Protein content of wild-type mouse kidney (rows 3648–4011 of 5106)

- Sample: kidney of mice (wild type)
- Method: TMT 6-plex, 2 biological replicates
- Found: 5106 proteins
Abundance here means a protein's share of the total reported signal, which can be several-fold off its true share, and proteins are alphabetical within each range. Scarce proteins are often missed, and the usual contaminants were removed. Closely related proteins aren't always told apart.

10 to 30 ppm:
- Aaas Aladin
- Abca9 ATP-binding cassette sub-family A member 9
- Ada Adenosine deaminase
- Adnp Activity-dependent neuroprotector homeobox protein
- Afap1l2 Actin filament-associated protein 1-like 2
- Alkbh7 Alpha-ketoglutarate-dependent dioxygenase alkB homolog 7, mitochondrial
- Araf Serine/threonine-protein kinase A-Raf
- Arhgap27 Rho GTPase-activating protein 27
- Arhgef18 Rho guanine nucleotide exchange factor 18
- Arl15 ADP-ribosylation factor-like protein 15
- Armt1 Damage-control phosphatase ARMT1
- Atrx Transcriptional regulator ATRX
- Aup1 Lipid droplet-regulating VLDL assembly factor AUP1
- Babam1 BRISC and BRCA1-A complex member 1
- Baiap2l2 BAR/IMD domain-containing adapter protein 2-like 2
- Bpgm Bisphosphoglycerate mutase
- Brap BRCA1-associated protein
- Brd4 Bromodomain-containing protein 4
- Camk1 Calcium/calmodulin-dependent protein kinase type 1
- Cbx1 Chromobox protein homolog 1
- Ccdc12 Coiled-coil domain-containing protein 12
- Ccdc127 Coiled-coil domain-containing protein 127
- Cd300lg CMRF35-like molecule 9
- Cdc42bpa Serine/threonine-protein kinase MRCK alpha
- Cfap20 Cilia- and flagella-associated protein 20
- Chia Acidic mammalian chitinase
- Chpt1 Cholinephosphotransferase 1
- Cln5 Bis(monoacylglycero)phosphate synthase CLN5
- Cnot9 CCR4-NOT transcription complex subunit 9
- Col7a1 Collagen alpha-1(VII) chain
- Colec12 Collectin-12
- Colgalt1 Procollagen galactosyltransferase 1
- Cox8a Cytochrome c oxidase subunit 8A, mitochondrial
- Cpsf2 Cleavage and polyadenylation specificity factor subunit 2
- Crnkl1 Crooked neck-like protein 1
- Cstf1 Cleavage stimulation factor subunit 1
- Cwc22 Pre-mRNA-splicing factor CWC22 homolog
- Cyfip2 Cytoplasmic FMR1-interacting protein 2
- Cyld Ubiquitin carboxyl-terminal hydrolase CYLD
- Cyth3 Cytohesin-3
- Ddhd2 Triacylglycerol hydrolase DDHD2
- Ddx18 ATP-dependent RNA helicase DDX18
- Ddx46 Probable ATP-dependent RNA helicase DDX46
- Degs1 Sphingolipid delta(4)-desaturase DES1
- Dhx29 ATP-dependent RNA helicase DHX29
- Dnajb2 DnaJ homolog subfamily B member 2
- Dnajc2 DnaJ homolog subfamily C member 2
- Dnmt1 DNA (cytosine-5)-methyltransferase 1
- Dtd2 D-aminoacyl-tRNA deacylase 2
- Dynlt1 Dynein light chain Tctex-type 1
- Eogt EGF domain-specific O-linked N-acetylglucosamine transferase
- Fbln5 Fibulin-5
- Fgf1 Fibroblast growth factor 1
- Fmc1 Protein FMC1 homolog
- Fmo4 Dimethylaniline monooxygenase [N-oxide-forming] 4
- Frk Tyrosine-protein kinase FRK
- Fxr2 RNA-binding protein FXR2
- Galnt13 Polypeptide N-acetylgalactosaminyltransferase 13
- Gar1 H/ACA ribonucleoprotein complex subunit 1
- Gnao1 Guanine nucleotide-binding protein G(o) subunit alpha
- Golph3 Golgi phosphoprotein 3
- Gosr1 Golgi SNAP receptor complex member 1
- Gosr2 Golgi SNAP receptor complex member 2
- Grcc10 Protein C10
- Gsdmc2 Gasdermin-C2
- Gsta1 Glutathione S-transferase A1
- Gtf2f1 General transcription factor IIF subunit 1
- Gtf3c1 General transcription factor 3C polypeptide 1
- H2-K1 H-2 class I histocompatibility antigen, K-B alpha chain
- Heph Hephaestin
- Herc2 E3 ubiquitin-protein ligase HERC2
- Hsd3b3 3 beta-hydroxysteroid dehydrogenase/Delta 5-->4-isomerase type 3
- Hycc2 Hyccin 2
- Hypk Huntingtin-interacting protein K
- Icam2 Intercellular adhesion molecule 2
- Ift122 Intraflagellar transport protein 122 homolog
- Ift172 Intraflagellar transport protein 172 homolog
- Igf2bp1 Insulin-like growth factor 2 mRNA-binding protein 1
- Iws1 Protein IWS1 homolog
- Kifap3 Kinesin-associated protein 3
- Lama2 Laminin subunit alpha-2
- Lcn2 Neutrophil gelatinase-associated lipocalin
- Leo1 RNA polymerase-associated protein LEO1
- Lig3 DNA ligase 3
- Lrrc19 Leucine-rich repeat-containing protein 19
- Lsm3 U6 snRNA-associated Sm-like protein LSm3
- Maged1 Melanoma-associated antigen D1
- Map1b Microtubule-associated protein 1B
- Map1lc3b Microtubule-associated protein 1 light chain 3 beta
- Marcks Myristoylated alanine-rich C-kinase substrate
- Mars2 Methionine--tRNA ligase, mitochondrial
- Mcm2 DNA replication licensing factor MCM2
- Meak7 MTOR-associated protein MEAK7
- Metap1d Methionine aminopeptidase 1D, mitochondrial
- Mfap4 Microfibril-associated glycoprotein 4
- Mre11 Double-strand break repair protein MRE11
- Mrpl57 Large ribosomal subunit protein mL63
- Mtr Methionine synthase
- Mtres1 Mitochondrial transcription rescue factor 1
- Mup2 Major urinary protein 2
- Myo9b Unconventional myosin-IXb
- Nat2 Arylamine N-acetyltransferase 2
- Nat8f3 N-acetyltransferase family 8 member 3
- Nol3 Nucleolar protein 3
- Nudt16l1 Tudor-interacting repair regulator protein
- Nup43 Nucleoporin Nup43
- Nup85 Nuclear pore complex protein Nup85
- P3h1 Prolyl 3-hydroxylase 1
- Paqr9 Membrane progesterone receptor epsilon
- Pde4c 3',5'-cyclic-AMP phosphodiesterase 4C
- Pigu GPI-anchor transamidase component PIGU
- Pikfyve 1-phosphatidylinositol 3-phosphate 5-kinase
- Plod1 Procollagen-lysine,2-oxoglutarate 5-dioxygenase 1
- Plp2 Proteolipid protein 2
- Plscr1 Phospholipid scramblase 1
- Plscr3 Phospholipid scramblase 3
- Pofut2 GDP-fucose protein O-fucosyltransferase 2
- Poglut1 Protein O-glucosyltransferase 1
- Ppp2r2d Serine/threonine-protein phosphatase 2A 55 kDa regulatory subunit B delta isoform
- Ptbp2 Polypyrimidine tract-binding protein 2
- Ptprc Receptor-type tyrosine-protein phosphatase C
- Ptrhd1 Putative peptidyl-tRNA hydrolase PTRHD1
- Pus7 Pseudouridylate synthase 7 homolog
- Pxk PX domain-containing protein kinase-like protein
- R3hcc1l Coiled-coil domain-containing protein R3HCC1L
- Rab34 Ras-related protein Rab-34
- Rab4a Ras-related protein Rab-4A
- Rassf8 Ras association domain-containing protein 8
- Rhof Rho-related GTP-binding protein RhoF
- Rnf2 E3 ubiquitin-protein ligase RING2
- Rpa3 Replication protein A 14 kDa subunit
- Rpp25l Ribonuclease P protein subunit p25-like protein
- Sec14l1 SEC14-like protein 1
- Sel1l Protein sel-1 homolog 1
- Serpina3k Serine protease inhibitor A3K
- Sin3a Paired amphipathic helix protein Sin3a
- Slc25a17 Peroxisomal membrane protein PMP34
- Slc25a40 Mitochondrial glutathione transporter SLC25A40
- Slc2a4 Solute carrier family 2, facilitated glucose transporter member 4
- Slc34a3 Sodium-dependent phosphate transport protein 2C
- Slc35b2 Adenosine 3'-phospho 5'-phosphosulfate transporter 1
- Slc9a1 Sodium/hydrogen exchanger 1
- Smad2 Mothers against decapentaplegic homolog 2
- Smg5 Nonsense-mediated mRNA decay factor SMG5
- Snrpb2 U2 small nuclear ribonucleoprotein B''
- Spart Spartin
- Specc1l Cytospin-A
- Spp2 Secreted phosphoprotein 24
- Src Proto-oncogene tyrosine-protein kinase Src
- Stag1 Cohesin subunit SA-1
- Stambp STAM-binding protein
- Stau1 Double-stranded RNA-binding protein Staufen homolog 1
- Synrg Synergin gamma
- Taok3 Serine/threonine-protein kinase TAO3
- Tax1bp1 Tax1-binding protein 1 homolog
- Tbl1x F-box-like/WD repeat-containing protein TBL1X
- Tcea3 Transcription elongation factor A protein 3
- Tdrd3 Tudor domain-containing protein 3
- Tecpr1 Tectonin beta-propeller repeat-containing protein 1
- Thbd Thrombomodulin
- Timm22 Mitochondrial import inner membrane translocase subunit Tim22
- Tmem165 Putative divalent cation/proton antiporter TMEM165
- Tmem168 Transmembrane protein 168
- Tmx4 Thioredoxin-related transmembrane protein 4
- Tomm6 Mitochondrial import receptor subunit TOM6 homolog
- Tor1a Torsin-1A
- Tp53bp2 Apoptosis-stimulating of p53 protein 2
- Tprkb EKC/KEOPS complex subunit Tprkb
- Tubb6 Tubulin beta-6 chain
- Tysnd1 Peroxisomal leader peptide-processing protease
- Ube2d1 Ubiquitin-conjugating enzyme E2 D1
- Ube2v1 Ubiquitin-conjugating enzyme E2 variant 1
- Ubxn1 UBX domain-containing protein 1
- Ubxn7 UBX domain-containing protein 7
- Ugt1a6 UDP-glucuronosyltransferase 1A6
- Ush1c Harmonin
- Vti1b Vesicle transport through interaction with t-SNAREs homolog 1B
- Wdr91 WD repeat-containing protein 91
- Ybx3 Y-box-binding protein 3
- Zhx3 Zinc fingers and homeoboxes protein 3
- Zzef1 Zinc finger ZZ-type and EF-hand domain-containing protein 1

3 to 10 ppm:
- Abca13 ATP-binding cassette sub-family A member 13
- Abi2 Abl interactor 2
- Acp1 Low molecular weight phosphotyrosine protein phosphatase
- Acp2 Lysosomal acid phosphatase
- Agfg2 Arf-GAP domain and FG repeat-containing protein 2
- Akap10 A-kinase anchor protein 10, mitochondrial
- Ankrd44 Serine/threonine-protein phosphatase 6 regulatory ankyrin repeat subunit B
- Anxa9 Annexin A9
- Appl2 DCC-interacting protein 13-beta
- Arih1 E3 ubiquitin-protein ligase ARIH1
- Arpp19 cAMP-regulated phosphoprotein 19
- Atg7 Ubiquitin-like modifier-activating enzyme ATG7
- Atxn2l Ataxin-2-like protein
- Atxn3 Ataxin-3
- Baiap2l1 BAR/IMD domain-containing adapter protein 2-like 1
- Bcap29 B-cell receptor-associated protein 29
- Brd3 Bromodomain-containing protein 3
- Bud31 Protein BUD31 homolog
- Calcoco1 Calcium-binding and coiled-coil domain-containing protein 1
- Cast Calpastatin
- Cbfb Core-binding factor subunit beta
- Ccz1 Vacuolar fusion protein CCZ1 homolog
- Cd36 Platelet glycoprotein 4
- Cfd Complement factor D
- Chchd2 Coiled-coil-helix-coiled-coil-helix domain-containing protein 2
- Cnpy4 Protein canopy homolog 4
- Coq8b Atypical kinase COQ8B, mitochondrial
- Crtap Cartilage-associated protein
- Cttnbp2nl CTTNBP2 N-terminal-like protein
- Cwf19l1 CWF19-like protein 1
- Dctn6 Dynactin subunit 6
- Diablo Diablo IAP-binding mitochondrial protein
- Dlg3 Disks large homolog 3
- Dnajb14 DnaJ homolog subfamily B member 14
- Dnajc10 DnaJ homolog subfamily C member 10
- Dpt Dermatopontin
- Ebna1bp2 Probable rRNA-processing protein EBP2
- Edem3 ER degradation-enhancing alpha-mannosidase-like protein 3
- Eef1akmt2 EEF1A lysine methyltransferase 2
- Efemp1 EGF-containing fibulin-like extracellular matrix protein 1
- Emilin1 EMILIN-1
- Engase Cytosolic endo-beta-N-acetylglucosaminidase
- Epm2aip1 EPM2A-interacting protein 1
- Erlec1 Endoplasmic reticulum lectin 1
- Exd2 Exonuclease 3'-5' domain-containing protein 2
- Fam114a1 Protein Noxp20
- Fam3a Protein FAM3A
- Fbn1 Fibrillin-1
- Fbxl15 F-box/LRR-repeat protein 15
- Fbxo7 F-box only protein 7
- Fmn1 Formin-1
- Fmnl3 Formin-like protein 3
- Fndc3b Fibronectin type III domain-containing protein 3B
- Fyttd1 UAP56-interacting factor
- Gabpa GA-binding protein alpha chain
- Gfod2 Glucose-fructose oxidoreductase domain-containing protein 2
- Gpr107 Protein GPR107
- H3c2 Histone H3.2
- Hax1 HCLS1-associated protein X-1
- Hdc Histidine decarboxylase
- Hmox1 Heme oxygenase 1
- Ifi205a Interferon-activable protein 205-A
- Igfbp2 Insulin-like growth factor-binding protein 2
- Ikbip Inhibitor of nuclear factor kappa-B kinase-interacting protein
- Ikbkg NF-kappa-B essential modulator
- Ints14 Integrator complex subunit 14
- Ints4 Integrator complex subunit 4
- Itfg1 T-cell immunomodulatory protein
- Itga7 Integrin alpha-7
- Jam3 Junctional adhesion molecule C
- Kif3b Kinesin-like protein KIF3B
- Kifbp KIF-binding protein
- Lamtor5 Ragulator complex protein LAMTOR5
- Larp4 La-related protein 4
- Lss Lanosterol synthase
- Ltf Lactotransferrin
- Luc7l Putative RNA-binding protein Luc7-like 1
- Ly6a Lymphocyte antigen 6A-2/6E-1
- Magi2 Membrane-associated guanylate kinase, WW and PDZ domain-containing protein 2
- Mboat7 Membrane-bound acylglycerophosphatidylinositol O-acyltransferase MBOAT7
- Mff Mitochondrial fission factor
- Mical1 [F-actin]-monooxygenase MICAL1
- Micu2 Calcium uptake protein 2, mitochondrial
- Mindy2 Ubiquitin carboxyl-terminal hydrolase MINDY-2
- Mios GATOR2 complex protein MIOS
- Morf4l1 Mortality factor 4-like protein 1
- Msto1 Protein misato homolog 1
- Mttp Microsomal triglyceride transfer protein large subunit
- Necap1 Adaptin ear-binding coat-associated protein 1
- Nexn Nexilin
- Nos3 Nitric oxide synthase 3
- Nr3c1 Glucocorticoid receptor
- Nudcd2 NudC domain-containing protein 2
- Papola Poly(A) polymerase alpha
- Pcif1 mRNA (2'-O-methyladenosine-N(6)-)-methyltransferase
- Pdlim3 PDZ and LIM domain protein 3
- Pgghg Protein-glucosylgalactosylhydroxylysine glucosidase
- Pggt1b Geranylgeranyl transferase type-1 subunit beta
- Pik3r4 Phosphoinositide 3-kinase regulatory subunit 4
- Plcg2 1-phosphatidylinositol 4,5-bisphosphate phosphodiesterase gamma-2
- Plekhf2 Pleckstrin homology domain-containing family F member 2
- Plod2 Procollagen-lysine,2-oxoglutarate 5-dioxygenase 2
- Pole3 DNA polymerase epsilon subunit 3
- Postn Periostin
- Ppp2cb Serine/threonine-protein phosphatase 2A catalytic subunit beta isoform
- Ppp6r1 Serine/threonine-protein phosphatase 6 regulatory subunit 1
- Pptc7 Protein phosphatase PTC7 homolog
- Prmt6 Protein arginine N-methyltransferase 6
- Prpf39 Pre-mRNA-processing factor 39
- Prrc2c Protein PRRC2C
- Ptp4a2 Protein tyrosine phosphatase type IVA 2
- Ptpn2 Tyrosine-protein phosphatase non-receptor type 2
- Qsox1 Sulfhydryl oxidase 1
- Rad50 DNA repair protein RAD50
- Rap2a Ras-related protein Rap-2a
- Reep6 Receptor expression-enhancing protein 6
- Rell1 RELT-like protein 1
- Reps1 RalBP1-associated Eps domain-containing protein 1
- Rictor Rapamycin-insensitive companion of mTOR
- RO60 RNA-binding protein Ro60
- Rpap3 RNA polymerase II-associated protein 3
- Rps6kc1 Ribosomal protein S6 kinase delta-1
- Rspry1 RING finger and SPRY domain-containing protein 1
- Rufy2 RUN and FYVE domain-containing protein 2
- Saal1 Protein SAAL1
- Sbf1 Myotubularin-related protein 5
- Scaf8 SR-related and CTD-associated factor 8
- Scnn1b Epithelial sodium channel subunit beta
- Sdf4 45 kDa calcium-binding protein
- Sdhaf2 Succinate dehydrogenase assembly factor 2, mitochondrial
- Selenos Selenoprotein S
- Sema4d Semaphorin-4D
- Setd2 Histone-lysine N-methyltransferase SETD2
- Sf3a2 Splicing factor 3A subunit 2
- Sgpp1 Sphingosine-1-phosphate phosphatase 1
- Shroom2 Protein Shroom2
- Skt Sickle tail protein
- Slc19a3 Thiamine transporter 2
- Slc1a1 Excitatory amino acid transporter 3
- Slc6a6 Sodium- and chloride-dependent taurine transporter
- Slco4c1 Solute carrier organic anion transporter family member 4C1
- Smoc2 SPARC-related modular calcium-binding protein 2
- Smpd4 Sphingomyelin phosphodiesterase 4
- Snap29 Synaptosomal-associated protein 29
- Sqstm1 Sequestosome-1
- Srbd1 S1 RNA-binding domain-containing protein 1
- Srp14 Signal recognition particle 14 kDa protein
- Srp19 Signal recognition particle 19 kDa protein
- Stag2 Cohesin subunit SA-2
- Stk16 Serine/threonine-protein kinase 16
- Stk4 Serine/threonine-protein kinase 4
- Stom Stomatin
- Strn Striatin
- Sult1c1 Sulfotransferase 1C1
- Syne3 Nesprin-3
- Syngr2 Synaptogyrin-2
- Tacc1 Transforming acidic coiled-coil-containing protein 1
- Tbc1d4 TBC1 domain family member 4
- Tdrkh Tudor and KH domain-containing protein
- Them6 Protein THEM6
- Timm10b Mitochondrial import inner membrane translocase subunit Tim10 B
- Tnc Tenascin
- Tomm34 Mitochondrial import receptor subunit TOM34
- Top2b DNA topoisomerase 2-beta
- Trappc9 Trafficking protein particle complex subunit 9
- Trmt61a tRNA (adenine(58)-N(1))-methyltransferase catalytic subunit TRMT61A
- Trpm7 Transient receptor potential cation channel subfamily M member 7
- Ttc1 Tetratricopeptide repeat protein 1
- Ttc7a Tetratricopeptide repeat protein 7A
- Tubal3 Tubulin alpha chain-like 3
- Tvp23b Golgi apparatus membrane protein TVP23 homolog B
- Txnrd2 Thioredoxin reductase 2, mitochondrial
- Ube2d2 Ubiquitin-conjugating enzyme E2 D2
- Ube2j1 Ubiquitin-conjugating enzyme E2 J1
- Ubl7 Ubiquitin-like protein 7
- Ubr2 E3 ubiquitin-protein ligase UBR2
- Ubxn4 UBX domain-containing protein 4
- Vamp5 Vesicle-associated membrane protein 5
- Vps39 Vam6/Vps39-like protein
- Wdr45 WD repeat domain phosphoinositide-interacting protein 4
- Wls Protein wntless homolog
- Znf207 BUB3-interacting and GLEBS motif-containing protein ZNF207
- Zw10 Centromere/kinetochore protein zw10 homolog